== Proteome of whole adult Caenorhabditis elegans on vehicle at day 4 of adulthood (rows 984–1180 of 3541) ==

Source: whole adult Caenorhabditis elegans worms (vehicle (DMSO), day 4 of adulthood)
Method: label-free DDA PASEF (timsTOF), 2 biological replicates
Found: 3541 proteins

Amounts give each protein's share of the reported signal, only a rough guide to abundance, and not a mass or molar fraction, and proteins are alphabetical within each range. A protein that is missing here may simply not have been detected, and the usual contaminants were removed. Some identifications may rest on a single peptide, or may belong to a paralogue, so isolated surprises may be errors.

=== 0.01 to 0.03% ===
gene name	name
abcf-2	ABC transporter domain-containing protein
acly-2	ATP-citrate synthase
acs-1	Medium-chain acyl-CoA ligase ACSF2, mitochondrial
adsl-1	Adenylosuccinate lyase
akap-1	Tudor domain-containing protein
alh-10	Aldehyde dehydrogenase domain-containing protein
aman-1	Alpha-mannosidase
arf-1	ADP-ribosylation factor 1-like 2
arrd-25	Arrestin C-terminal-like domain-containing protein
asns-2	Asparagine synthetase [glutamine-hydrolyzing]
atx-2	Ataxin-2 homolog
B0205.13	NADH dehydrogenase [ubiquinone] 1 alpha subcomplex subunit 1
baf-1	Barrier-to-autointegration factor 1
baz-2	Bromodomain adjacent to zinc finger domain protein 2
bcat-1	Branched-chain-amino-acid aminotransferase, cytosolic
C14B9.10	Complex III subunit 9
C33F10.14	Protein HTATIP2
C37C3.2	Eukaryotic translation initiation factor 5
C39E9.8	DUF19 domain-containing protein
cah-4	Alpha-carbonic anhydrase domain-containing protein
cdc-37	Probable Hsp90 co-chaperone cdc37
CELE_D1022.4	Dienelactone hydrolase domain-containing protein
CELE_D2092.4	Thioredoxin domain-containing protein
CELE_E02D9.1	K Homology domain-containing protein
CELE_F08D12.3	CC domain-containing protein
CELE_F45H10.2	Cytochrome b-c1 complex subunit 8
CELE_F48C1.9	FIP (Fungus-Induced Protein) Related
CELE_F52E1.14	ZP domain-containing protein
CELE_F55B11.3	DUF19 domain-containing protein
CELE_F56A8.3	Disease resistance R13L4/SHOC-2-like LRR domain-containing protein
CELE_K08D12.3	CCHC-type domain-containing protein
CELE_R102.2	DUF4440 domain-containing protein
CELE_T04A8.7	1,4-alpha-glucan branching enzyme
CELE_T24H7.9	GyrI-like small molecule binding domain-containing protein
CELE_T28A11.2	T20D4.11-like domain-containing protein
CELE_W08F4.3	Sigma non-opioid intracellular receptor 1
CELE_Y105C5A.8	DUF19 domain-containing protein
CELE_Y38F2AR.12	5-oxoprolinase
CELE_Y47G6A.18	Golgi phosphoprotein 3 homolog sauron
CELE_ZK1055.7	Protein F37C4.5
CELE_ZK1321.4	PDZ domain-containing protein
CELE_ZK6.11	CUB_2 domain-containing protein
CELE_ZK856.7	Secreted protein
chdp-1	Calponin homology domain-containing protein
cid-1	4Fe-4S ferredoxin-type domain-containing protein
clec-65	C-type lectin domain-containing protein
cnx-1	Calnexin
cope-1	Coatomer subunit epsilon
copg-1	Coatomer subunit gamma
cox-5b	COX5B-domain-containing protein
cpr-1	Gut-specific cysteine proteinase
ctc-2	Cytochrome c oxidase subunit 2
ctf-4	WDHD1/CFT4 second beta-propeller domain-containing protein
ctsa-1.2	Serine carboxypeptidase ctsa-1.2
cuc-1	Copper transport protein ATOX1
cul-1	Cullin-1
cysl-1	Cysteine synthase 1
deb-1	Vinculin
dhs-26	DeHydrogenases, Short chain
djr-1.1	Glutathione-independent glyoxalase DJR-1.1
dnc-2	Probable dynactin subunit 2
dod-19	IgGFc_binding domain-containing protein
dpy-11	Thioredoxin-related transmembrane protein 1
drp-1	Dynamin-1-like protein drp-1
egl-4	cGMP-dependent protein kinase egl-4
eif-2A	Eukaryotic translation initiation factor 2A
eif-3.C	Eukaryotic translation initiation factor 3 subunit C
eif-3.I	Eukaryotic translation initiation factor 3 subunit I
eif-3.j	Eukaryotic translation initiation factor 3 30 kDa subunit
eif-4a3	RNA helicase
elb-1	RNA polymerase II transcription factor SIII p18 subunit
elc-1	Elongin-C
ensa-1	mRNA stability protein
erp-44.1	Thioredoxin domain-containing protein
fars-1	phenylalanine--tRNA ligase
fmo-5	Flavin-containing monooxygenase
frm-4	FERM domain-containing protein
fzo-1	Transmembrane GTPase fzo-1
gcs-1	Glutamate--cysteine ligase
gfat-1	glutamine--fructose-6-phosphate transaminase (isomerizing)
glh-2	ATP-dependent RNA helicase glh-2
glh-4	ATP-dependent RNA helicase glh-4
glrx-3	Glutaredoxin 3
glrx-5	Glutaredoxin-related protein 5, mitochondrial
gpb-1	Guanine nucleotide-binding protein subunit beta-1
gpc-2	G protein gamma domain-containing protein
gpdh-3	Probable glycerol-3-phosphate dehydrogenase, mitochondrial
gsnl-1	Gelsolin-like protein 1
gsp-2	Serine/threonine-protein phosphatase PP1-beta
gspd-1	Glucose-6-phosphate 1-dehydrogenase
gst-42	Probable maleylacetoacetate isomerase
gst-5	Probable glutathione S-transferase 5
gsy-1	Glycogen [starch] synthase
gyf-1	GYF domain-containing protein gyf-1
gyg-1	Glycogenin-1
hpo-29	N-alpha-acetyltransferase 16, NatA auxiliary subunit
hrpk-1	Heterogeneous nuclear ribonucleoprotein K homolog
hsp-12.2	Heat shock protein Hsp-12.2
ile-1	ERGIC-53-like protein
inos-1	Inositol-3-phosphate synthase
ivns-1	BTB domain-containing protein
kin-10	Casein kinase II subunit beta
lam-2	Laminin-like protein lam-2
lbp-3	Cytosolic fatty-acid binding proteins domain-containing protein
lbp-7	Fatty acid-binding protein homolog 7
lec-1	Galectin
let-70	Ubiquitin-conjugating enzyme E2 2
let-805	Fibronectin type-III domain-containing protein
lgmn-1	legumain
lin-41	Protein lin-41
lin-53	Probable histone-binding protein lin-53
lpd-5	NADH dehydrogenase [ubiquinone] iron-sulfur protein 4, mitochondrial
M142.8	Protein-lysine N-methyltransferase M142.8
mai-2	ATPase inhibitor mai-2, mitochondrial
mars-1	Methionine--tRNA ligase, cytoplasmic
mca-2	Calcium-transporting ATPase
mcm-2	DNA replication licensing factor MCM2
mcm-6	DNA replication licensing factor mcm-6
moma-1	MICOS complex subunit MIC27
mpc-1	Probable mitochondrial pyruvate carrier 1
mrpl-37	Large ribosomal subunit protein mL37
mthf-1	Probable methylenetetrahydrofolate reductase (NADPH)
mtrr-1	Methionine synthase reductase
myo-1	Myosin-1
ndua-2	NADH dehydrogenase [ubiquinone] 1 alpha subcomplex subunit 2
ndub-10	NADH dehydrogenase [ubiquinone] 1 beta subcomplex subunit 10
ndub-8	NADH dehydrogenase [ubiquinone] 1 beta subcomplex subunit 8, mitochondrial
nmt-1	Probable glycylpeptide N-tetradecanoyltransferase
nola-3	Putative H/ACA ribonucleoprotein complex subunit 3
npp-21	TPR_MLP1_2 domain-containing protein
nspg-9	DUF19 domain-containing protein
nst-1	Guanine nucleotide-binding protein-like 3 homolog
nsun-2	tRNA (cytosine(34)-C(5))-methyltransferase
nubp-1	Cytosolic Fe-S cluster assembly factor NUBP1 homolog
nud-1	Nuclear migration protein nudC
nuo-6	NADH dehydrogenase [ubiquinone] 1 beta subcomplex subunit 4
ogdh-2	Probable 2-oxoadipate dehydrogenase complex component E1 homolog
osm-11	Notch ligand osm-11
pab-2	Polyadenylate-binding protein
pfd-3	Probable prefoldin subunit 3
pmt-1	Phosphoethanolamine N-methyltransferase 1
pph-5	Serine/threonine-protein phosphatase 5
ppm-1.G	Protein phosphatase ppm-1.G
prdh-1	Proline dehydrogenase 1, mitochondrial
prp-19	Pre-mRNA-processing factor 19
puf-12	Pumilio domain-containing protein 12
rhi-1	Probable rho GDP-dissociation inhibitor
rnp-3	RRM domain-containing protein
rnr-1	Ribonucleoside-diphosphate reductase large subunit
rop-1	RNA-binding protein RO60
rpa-2	Replication protein A C-terminal domain-containing protein
rpl-11.2	Large ribosomal subunit protein uL5B
rpn-12	26S proteasome non-ATPase regulatory subunit 8
rpn-5	PCI domain-containing protein
rpn-7	26S proteasome non-ATPase regulatory subunit 6
snb-1	Synaptobrevin-1
snr-3	Probable small nuclear ribonucleoprotein Sm D1
snx-6	PX domain-containing protein
spcs-2	Signal peptidase complex subunit 2
spcs-3	Signal peptidase complex subunit 3
spex-3	Toxin
spl-1	Sphingosine-1-phosphate lyase
spp-3	Saposin B-type domain-containing protein
srp-7	Serpin domain-containing protein
srpa-72	Signal recognition particle subunit SRP72
srrt-1	Serrate RNA effector molecule homolog
sun-1	Sun domain-containing protein 1
tln-1	FERM domain-containing protein
tmyb-1	TOM1-like protein 2
tomm-20	Mitochondrial import receptor subunit TOM20 homolog
tomm-40	Mitochondrial import receptor subunit TOM40 homolog
tppp-1	Tubulin polymerization-promoting protein homolog
trap-2	Translocon-associated protein subunit beta
trd-1	Tetratricopeptide repeat-containing protein trd-1
tsfm-1	Elongation factor Ts, mitochondrial
ttr-18	Transthyretin-like family protein
txdc-12.2	Thioredoxin domain-containing protein
tyr-4	ShKT domain-containing protein
uaf-1	Splicing factor U2AF 65 kDa subunit
ubql-1	Ubiquilin
ubxn-1	UBX domain-containing protein 1
ubxn-2	UBX domain-containing protein 2
ucr-11	Cytochrome b-c1 complex subunit 10
uev-1	Ubiquitin-conjugating enzyme E2 variant 1
uggt-1	UDP-Glucose Glycoprotein glucosylTransferase
ule-1	Chitin-binding type-2 domain-containing protein
unc-112	Protein unc-112
usp-4	Ubiquitin carboxyl-terminal hydrolase
vps-13a	Vacuolar protein sorting-associated protein 13
vps-4	vesicle-fusing ATPase
W03F9.1	Zinc finger protein ZPR1 homolog
wago-1	Argonaute protein wago-1
Y45F10C.4	UPF0375 protein Y45F10C.4
Y52B11A.8	Phospholipase A2-like protein Y52B11A.8
Y57G11C.3	Putative 6-phosphogluconolactonase
zmp-4	Peptidase metallopeptidase domain-containing protein
zyg-9	Zygote defective protein 9